Abhd11 – sn-1-specific diacylglycerol lipase ABHD11, Rattus norvegicus

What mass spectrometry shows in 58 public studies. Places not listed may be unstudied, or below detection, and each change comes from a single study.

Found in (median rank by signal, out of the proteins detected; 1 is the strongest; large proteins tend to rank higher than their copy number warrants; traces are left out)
* left ventricle — #780 of 5400 (1 study)
* right ventricle — #890 of 5300 (1 study)
* kidney tubules — #1000 of 5900 (1 study)
* kidney — #1200 of 6200 (4 studies, 690 to 2000)
* right atrium — #1200 of 5700 (1 study)
* heart left ventricle — #960 of 3300 (4 studies, 780 to 1100)
* Sertoli cells — #1100 of 4400 (1 study)
* left atrium — #1300 of 5600 (1 study)
* glomerulus — #1500 of 6200 (1 study)
* atrial cardiomyocytes — #1300 of 4400 (1 study)
* heart — #1300 of 4400 (7 studies, 980 to 1700)
* cerebellar white matter — #1400 of 4900 (1 study)
* medial prefrontal cortex — #1400 of 4500 (1 study)
* spinal cord — #1700 of 6700 (2 studies, 700 to 2700)
* visual cortex — #940 of 1900 (1 study)
* cerebellum molecular layer — #1600 of 5100 (1 study)
* cochlea — #1100 of 2000 (1 study)
* spermatocytes — #1700 of 4300 (1 study)
* nucleus accumbens — #1900 of 5900 (2 studies, 1100 to 2800)
* hippocampus — #1900 of 5200 (6 studies, 1300 to 3200)
* lung — #2300 of 7600 (2 studies, 2200 to 2500)
* liver — #1700 of 3900 (6 studies, 330 to 2300)
* brain — #1600 of 3600 (4 studies, 1400 to 2400)
* cerebral cortex — #1700 of 3900 (1 study)
* submandibular gland — #1900 of 4700 (1 study)
* frontal cortex — #2200 of 5800 (2 studies, 730 to 3600)
* cardiomyocytes — #1800 of 4000 (3 studies, 950 to 2500)
* skeletal muscle — #1700 of 3400 (1 study)
* cultured neuronal cells — #2400 of 6300 (1 study)
* primary hepatocytes — #1400 of 2200 (1 study)
* trigeminal ganglion — #2300 of 4800 (1 study)
* spermatids — #2200 of 4200 (1 study)
* PC12 cells — #2200 of 3900 (1 study)
* medial amygdala — #2400 of 4500 (1 study)
* neocortex — #2000 of 3300 (1 study)
* neurointermediate lobe of pituitary — #3100 of 7400 (2 studies, 2300 to 3900)
* INS-1E cells — #3700 of 10000 (1 study)
* INS-1 cells — #2600 of 5000 (1 study)
* testis — #2500 of 4400 (2 studies, 2100 to 2900)
* RCS cells — #2300 of 3400 (1 study)
* bone marrow mesenchymal stromal cells — #3400 of 7300 (1 study)
* primitive heart tube — #3900 of 7100 (1 study)
* heart primordium — #4400 of 7200 (1 study)

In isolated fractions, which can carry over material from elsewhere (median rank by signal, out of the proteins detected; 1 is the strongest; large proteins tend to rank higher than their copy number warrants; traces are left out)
* INS-1E cells, membranes — #2600 of 9300 (1 study)

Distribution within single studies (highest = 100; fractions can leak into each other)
* left ventricle 100, right ventricle 92, left atrium 44, right atrium 44
* kidney 100, skeletal muscle 49, lung 30, testis 25
* fractions of INS-1E cells: membranes 100, whole 80, nucleus 24, cytoplasm 6

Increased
* angiotumoroid (tumor cells plus microvascular fragments) vs tumor cell spheroid — angiotumoroids of primary rat breast tumor cells co-cultured with adipose-derived microvascular fragments in low-attachment culture vs spheroids of primary rat breast tumor cells grown in low-attachment culture — 1.9x (n=4)
* angiotumoroid (tumor cells plus microvascular fragments) vs microvascular fragment spheroid — angiotumoroids of primary rat breast tumor cells co-cultured with adipose-derived microvascular fragments in low-attachment culture vs spheroids of rat adipose-derived microvascular fragments grown in low-attachment culture — 1.6x (n=4)

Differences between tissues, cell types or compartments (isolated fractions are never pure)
* cytoplasm vs total lysate — Rattus norvegicus INS-1E cells — 12x lower (n=3)
* nucleus vs total lysate — Rattus norvegicus INS-1E cells — 3.6x lower (n=3)
* kidney vs liver — Rattus norvegicus — 1.7x higher (n=3)
* left atrium vs left ventricle — heart tissue of rats — 2.3x lower (n=3)
* lung vs kidney — Rattus norvegicus — 3.6x lower (n=4)
* right atrium vs right ventricle — heart tissue of rats — 1.8x lower (n=3)
* leg muscle vs kidney — Rattus norvegicus — 1.9x lower (n=4)
* testis vs kidney — Rattus norvegicus — 3.9x lower (n=4)